## LOC542372 Phosphoenolpyruvate carboxylase, Zea mays [Q43267]

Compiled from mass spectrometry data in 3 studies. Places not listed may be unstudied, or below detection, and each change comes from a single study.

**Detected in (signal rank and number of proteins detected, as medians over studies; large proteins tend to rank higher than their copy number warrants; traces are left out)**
• leaf: no. 10 of 1500 (2 studies, 3 to 16)
• leaf (Zea mays with Bipolaris maydis): no. 10 of 680 (1 study)

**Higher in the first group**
• leaves of drought-sensitive popcorn inbred line L61 (Zea mays var. everta); water stress vs well-watered: 1.7x (n=3)

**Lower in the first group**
• leaves of popcorn (Zea mays) inbred plants at V4 stage inoculated with Bipolaris maydis; SLB-resistant line L66 vs susceptible line L51, 4 days after B. maydis inoculation: 3.2x (n=3)